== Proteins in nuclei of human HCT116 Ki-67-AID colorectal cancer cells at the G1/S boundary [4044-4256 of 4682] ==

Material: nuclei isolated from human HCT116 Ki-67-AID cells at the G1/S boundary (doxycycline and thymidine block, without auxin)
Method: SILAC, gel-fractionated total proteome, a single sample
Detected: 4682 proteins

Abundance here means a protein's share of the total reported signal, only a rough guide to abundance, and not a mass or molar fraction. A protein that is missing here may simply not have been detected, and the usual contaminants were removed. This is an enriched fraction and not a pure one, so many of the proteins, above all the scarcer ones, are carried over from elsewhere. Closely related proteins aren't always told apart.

Protein PALS1 (PALS1): 3.7 ppm
Protein FAM83F (FAM83F): 3.7 ppm
5'-AMP-activated protein kinase catalytic subunit alpha-1 (PRKAA1): 3.6 ppm
Golgi resident protein GCP60 (ACBD3): 3.6 ppm
Phosphomannomutase 2 (PMM2): 3.6 ppm
Chaperone Ric-8A (RIC8A): 3.6 ppm
Mitochondrial import receptor subunit TOM6 homolog (TOMM6): 3.6 ppm
Coiled-coil domain-containing protein 71L (CCDC71L): 3.6 ppm
Gamma-aminobutyric acid receptor-associated protein-like 1 (GABARAPL1/GABARAP): 3.6 ppm
E3 SUMO-protein ligase NSE2 (NSMCE2): 3.6 ppm
Probable JmjC domain-containing histone demethylation protein 2C (JMJD1C): 3.6 ppm
Intraflagellar transport protein 25 homolog (IFT25): 3.6 ppm
Formin-like protein 2 (FMNL2): 3.6 ppm
B-cell receptor-associated protein 29 (BCAP29): 3.6 ppm
Ras-related protein Rab-4B (RAB4B): 3.6 ppm
Rho GTPase-activating protein 29 (ARHGAP29): 3.6 ppm
Frizzled-6 (FZD6): 3.5 ppm
Transmembrane protein 135 (TMEM135): 3.5 ppm
Huntingtin (HTT): 3.5 ppm
Mortality factor 4-like protein 2 (MORF4L2): 3.5 ppm
Gephyrin (GPHN): 3.5 ppm
NFATC2-interacting protein (NFATC2IP): 3.5 ppm
Glutaredoxin-related protein 5, mitochondrial (GLRX5): 3.5 ppm
Protein S100-A4 (S100A4): 3.5 ppm
Ribosomal oxygenase 2 (RIOX2): 3.5 ppm
Cysteine and glycine-rich protein 2 (CSRP2): 3.5 ppm
E3 ubiquitin-protein ligase RNF170 (RNF170): 3.5 ppm
Autophagy-related protein 9A (ATG9A): 3.5 ppm
Telomere length regulation protein TEL2 homolog (TELO2): 3.5 ppm
NudC domain-containing protein 1 (NUDCD1): 3.5 ppm
Ran-binding protein 6 (RANBP6): 3.4 ppm
Neugrin (NGRN): 3.4 ppm
ADP-ribosylation factor GTPase-activating protein 1 (ARFGAP1): 3.4 ppm
Myotubularin-related protein 13 (SBF2): 3.4 ppm
U8 snoRNA-decapping enzyme (NUDT16): 3.4 ppm
F-box only protein 28 (FBXO28): 3.4 ppm
Ribitol 5-phosphate transferase FKRP (FKRP): 3.4 ppm
AP2-associated protein kinase 1 (AAK1/BMP2K): 3.4 ppm
Protein PRRC2A (PRRC2A): 3.4 ppm
Sacsin (SACS): 3.4 ppm
DnaJ homolog subfamily B member 12 (DNAJB12): 3.4 ppm
Serine/threonine-protein phosphatase 6 regulatory ankyrin repeat subunit A (ANKRD28): 3.4 ppm
Histone-lysine N-methyltransferase NSD2 (NSD2): 3.4 ppm
CDP-diacylglycerol--glycerol-3-phosphate 3-phosphatidyltransferase, mitochondrial (PGS1): 3.4 ppm
Ragulator complex protein LAMTOR2 (LAMTOR2): 3.4 ppm
Serine/threonine-protein phosphatase 2A activator (PTPA): 3.3 ppm
Complement decay-accelerating factor (CD55): 3.3 ppm
Tumor protein p63-regulated gene 1-like protein (TPRG1L): 3.3 ppm
Alpha-ketoglutarate dehydrogenase component 4 (KGD4): 3.3 ppm
Sphingomyelin synthase-related protein 1 (SAMD8): 3.3 ppm
E3 SUMO-protein ligase PIAS1 (PIAS1): 3.3 ppm
Histone-lysine N-methyltransferase SUV39H2 (SUV39H2): 3.3 ppm
Prostaglandin reductase 3 (PTGR3): 3.3 ppm
Phosphatidylinositol transfer protein alpha isoform (PITPNA): 3.3 ppm
Gamma-glutamylcyclotransferase (GGCT): 3.3 ppm
Protein O-linked-mannose beta-1,4-N-acetylglucosaminyltransferase 2 (POMGNT2): 3.3 ppm
Spliceosome-associated protein CWC15 homolog (CWC15): 3.3 ppm
Zinc finger protein 646 (ZNF646): 3.2 ppm
Mitochondrial ribosome and complex I assembly factor AltMIEF1 (MIEF1): 3.2 ppm
TOX high mobility group box family member 4 (TOX4): 3.2 ppm
Xylosyltransferase 2 (XYLT2): 3.2 ppm
Sorbitol dehydrogenase (SORD): 3.2 ppm
NTF2-related export protein 1 (NXT1): 3.2 ppm
Focal adhesion kinase 1 (PTK2): 3.2 ppm
AP-1 complex subunit sigma-1A (AP1S1): 3.2 ppm
SOSS complex subunit B1 (NABP2): 3.2 ppm
DnaJ homolog subfamily C member 17 (DNAJC17): 3.2 ppm
ER lumen protein-retaining receptor 3 (KDELR3): 3.2 ppm
Forkhead box protein J3 (FOXJ3): 3.2 ppm
Gamma-adducin (ADD3): 3.2 ppm
GTPase-activating protein and VPS9 domain-containing protein 1 (GAPVD1): 3.2 ppm
Tumor necrosis factor receptor superfamily member 5 (CD40): 3.2 ppm
Tetratricopeptide repeat protein 9C (TTC9C): 3.2 ppm
Ribosome quality control complex subunit NEMF (NEMF): 3.2 ppm
Porphobilinogen deaminase (HMBS): 3.2 ppm
Galactokinase (GALK1): 3.2 ppm
Trafficking protein particle complex subunit 9 (TRAPPC9): 3.2 ppm
B box and SPRY domain-containing protein (BSPRY): 3.1 ppm
GrpE protein homolog 2, mitochondrial (GRPEL2): 3.1 ppm
Ras-related protein Rab-3B (RAB3B): 3.1 ppm
Very-long-chain (3R)-3-hydroxyacyl-CoA dehydratase 2 (HACD2): 3.1 ppm
Astrocytic phosphoprotein PEA-15 (PEA15): 3.1 ppm
Adaptin ear-binding coat-associated protein 2 (NECAP2): 3.1 ppm
Transmembrane protein 263 (TMEM263): 3.1 ppm
E3 ubiquitin-protein ligase ARIH1 (ARIH1): 3.1 ppm
Serine/threonine-protein phosphatase 6 regulatory subunit 3 (PPP6R3): 3.1 ppm
STE20-like serine/threonine-protein kinase (SLK): 3.1 ppm
Zinc finger protein 346 (ZNF346): 3.1 ppm
Guanine nucleotide-binding protein G(I)/G(S)/G(O) subunit gamma-12 (GNG12): 3.1 ppm
NF-kappa-B essential modulator (IKBKG): 3.1 ppm
Thioredoxin, mitochondrial (TXN2): 3.1 ppm
Gigaxonin (GAN): 3.1 ppm
Phosphatidylinositol N-acetylglucosaminyltransferase subunit Q (PIGQ): 3.1 ppm
Kidney mitochondrial carrier protein 1 (SLC25A30): 3.1 ppm
tRNA (34-2'-O)-methyltransferase regulator WDR6 (WDR6): 3.1 ppm
NmrA-like family domain-containing protein 1 (NMRAL1): 3.1 ppm
Nuclear exosome regulator NRDE2 (NRDE2): 3.1 ppm
Cytochrome b-245 light chain (CYBA): 3.1 ppm
Protein YIPF3 (YIPF3): 3 ppm
Zinc finger CCCH domain-containing protein 18 (ZC3H18): 3 ppm
Transcription initiation factor IIE subunit beta (GTF2E2): 3 ppm
Protein lifeguard 3 (TMBIM1): 3 ppm
Gamma-tubulin complex component 3 (TUBGCP3): 3 ppm
Metastasis-associated in colon cancer protein 1 (MACC1): 3 ppm
Rho GTPase-activating protein 5 (ARHGAP5): 3 ppm
HEAT repeat-containing protein 6 (HEATR6): 3 ppm
Mitoguardin 2 (MIGA2): 3 ppm
Serine/threonine-protein phosphatase 4 regulatory subunit 3A (PPP4R3A/PPP4R3B): 3 ppm
PHD finger-like domain-containing protein 5A (PHF5A): 3 ppm
Sentrin-specific protease 1 (SENP1): 3 ppm
Tissue factor (F3): 3 ppm
Low density lipoprotein receptor adapter protein 1 (LDLRAP1): 3 ppm
D-2-hydroxyglutarate dehydrogenase, mitochondrial (D2HGDH): 3 ppm
Transforming acidic coiled-coil-containing protein 1 (TACC1): 3 ppm
A-kinase anchor protein 9 (AKAP9): 3 ppm
KH homology domain-containing protein 4 (KHDC4): 3 ppm
Protein PRRC2C (PRRC2C): 3 ppm
Small ribosomal subunit protein uS15m (MRPS15): 3 ppm
ADP-ribosylation factor-like protein 5B (ARL5B): 2.9 ppm
NK-tumor recognition protein (NKTR): 2.9 ppm
Regulator of G-protein signaling 7 (RGS7): 2.9 ppm
Rho-related GTP-binding protein RhoD (RHOD): 2.9 ppm
Protein SAAL1 (SAAL1): 2.9 ppm
DNA oxidative demethylase ALKBH2 (ALKBH2): 2.9 ppm
Ubiquitin-associated protein 2 (UBAP2): 2.9 ppm
Gem-associated protein 7 (GEMIN7): 2.9 ppm
Chromatin accessibility complex protein 1 (CHRAC1): 2.9 ppm
Supervillin (SVIL): 2.9 ppm
Bcl-2-like protein 12 (BCL2L12): 2.9 ppm
Dual adapter for phosphotyrosine and 3-phosphotyrosine and 3-phosphoinositide (DAPP1): 2.9 ppm
Arf-GAP with Rho-GAP domain, ANK repeat and PH domain-containing protein 1 (ARAP1): 2.9 ppm
Clusterin (CLU): 2.9 ppm
Myosin light chain 6B (MYL6B): 2.9 ppm
Serine/threonine-protein kinase 3 (STK3): 2.9 ppm
N(6)-adenosine-methyltransferase catalytic subunit METTL3 (METTL3): 2.8 ppm
Prostaglandin reductase 1 (PTGR1): 2.8 ppm
Glomulin (GLMN): 2.8 ppm
Microtubule-associated protein RP/EB family member 2 (MAPRE2): 2.8 ppm
Glucosamine-6-phosphate deaminase 2 (GNPDA2): 2.8 ppm
TOM1-like protein 2 (TOM1L2): 2.8 ppm
GPI ethanolamine phosphate transferase 3, catalytic subunit (PIGO): 2.8 ppm
Proepiregulin (EREG): 2.8 ppm
Ubiquitin-protein ligase E3A (UBE3A): 2.8 ppm
Integrator complex subunit 12 (INTS12): 2.8 ppm
Protein Shroom2 (SHROOM2): 2.8 ppm
ADP-ribosylation factor-like protein 15 (ARL15): 2.8 ppm
Histone acetyltransferase KAT2A (KAT2A): 2.8 ppm
ATP-dependent translocase ABCB1 (ABCB1): 2.8 ppm
Cysteine-rich and transmembrane domain-containing protein 1 (CYSTM1): 2.8 ppm
Ras-related protein Rab-6B (RAB6B): 2.8 ppm
Ganglioside GM2 activator (GM2A): 2.8 ppm
High mobility group protein HMGI-C (HMGA2): 2.7 ppm
Nuclear envelope integral membrane protein 1 (NEMP1): 2.7 ppm
Alpha-N-acetylgalactosaminidase (NAGA): 2.7 ppm
Rho guanine nucleotide exchange factor 7 (ARHGEF7): 2.7 ppm
Membrane-associated guanylate kinase, WW and PDZ domain-containing protein 1 (MAGI1): 2.7 ppm
Short coiled-coil protein (SCOC): 2.7 ppm
Protein unc-119 homolog B (UNC119B): 2.7 ppm
Transcription factor SPT20 homolog (SUPT20H): 2.7 ppm
DNA excision repair protein ERCC-6 (ERCC6): 2.7 ppm
CCR4-NOT transcription complex subunit 3 (CNOT3): 2.7 ppm
Transmembrane protein 192 (TMEM192): 2.7 ppm
Dehydrogenase/reductase SDR family member 13 (DHRS13): 2.7 ppm
COMM domain-containing protein 8 (COMMD8): 2.7 ppm
Guanine nucleotide-binding protein G(I)/G(S)/G(O) subunit gamma-5 (GNG5): 2.7 ppm
Ceramide glucosyltransferase (UGCG): 2.7 ppm
Calmodulin-regulated spectrin-associated protein 1 (CAMSAP1): 2.7 ppm
Peptidyl-prolyl cis-trans isomerase FKBP1A (FKBP1A): 2.7 ppm
Complex III assembly factor LYRM7 (LYRM7): 2.7 ppm
PDZ and LIM domain protein 5 (PDLIM5): 2.6 ppm
Spermatogenesis-associated serine-rich protein 2 (SPATS2): 2.6 ppm
Charged multivesicular body protein 2b (CHMP2B): 2.6 ppm
Protein GPR108 (GPR108): 2.6 ppm
Prominin-1 (PROM1): 2.6 ppm
Cyclin-A2 (CCNA2): 2.6 ppm
Anoctamin-1 (ANO1): 2.6 ppm
Hepatoma-derived growth factor-related protein 2 (HDGFL2): 2.6 ppm
Ubiquitin-fold modifier-conjugating enzyme 1 (UFC1): 2.6 ppm
GTP-binding protein 1 (GTPBP1): 2.6 ppm
NADH dehydrogenase [ubiquinone] 1 alpha subcomplex subunit 7 (NDUFA7): 2.6 ppm
Golgi to ER traffic protein 4 homolog (GET4): 2.6 ppm
Interferon-stimulated gene 20 kDa protein (ISG20): 2.6 ppm
Ral GTPase-activating protein subunit alpha-2 (RALGAPA2): 2.6 ppm
Protein TANC1 (TANC1): 2.6 ppm
Inositol polyphosphate 5-phosphatase OCRL (OCRL): 2.6 ppm
Presenilin-associated rhomboid-like protein, mitochondrial (PARL): 2.6 ppm
NEDD8-activating enzyme E1 catalytic subunit (UBA3): 2.6 ppm
GRIP and coiled-coil domain-containing protein 2 (GCC2): 2.6 ppm
CKLF-like MARVEL transmembrane domain-containing protein 4 (CMTM4): 2.6 ppm
UbiA prenyltransferase domain-containing protein 1 (UBIAD1): 2.6 ppm
Protein SCAF11 (SCAF11): 2.6 ppm
Thymidine kinase, cytosolic (TK1): 2.6 ppm
Zinc finger protein 292 (ZNF292): 2.6 ppm
Nicotinamide/nicotinic acid mononucleotide adenylyltransferase 3 (NMNAT3): 2.6 ppm
14 kDa phosphohistidine phosphatase (PHPT1): 2.5 ppm
Methylmalonyl-CoA epimerase, mitochondrial (MCEE): 2.5 ppm
26S proteasome non-ATPase regulatory subunit 9 (PSMD9): 2.5 ppm
Iron-sulfur cluster assembly enzyme ISCU (ISCU): 2.5 ppm
Signal transducer and activator of transcription 3 (STAT3): 2.5 ppm
Complex I intermediate-associated protein 30, mitochondrial (NDUFAF1): 2.5 ppm
Calretinin (CALB2): 2.5 ppm
Protection of telomeres protein 1 (POT1): 2.5 ppm
FMR1-interacting protein NUFIP2 (NUFIP2): 2.5 ppm
E3 ubiquitin-protein ligase RBX1 (RBX1): 2.5 ppm
Mitochondrial calcium uniporter regulator 1 (MCUR1): 2.5 ppm
Probable E3 ubiquitin-protein ligase HERC1 (HERC1): 2.5 ppm
PHD finger protein 1 (PHF1): 2.5 ppm
Probable E3 ubiquitin-protein ligase HECTD4 (HECTD4): 2.5 ppm
Exportin-7 (XPO7): 2.5 ppm
Tropomyosin beta chain (TPM2): 2.5 ppm
Zinc finger protein 593 (ZNF593): 2.5 ppm
U6 snRNA-associated Sm-like protein LSm1 (LSM1): 2.5 ppm
Protein numb homolog (NUMB): 2.5 ppm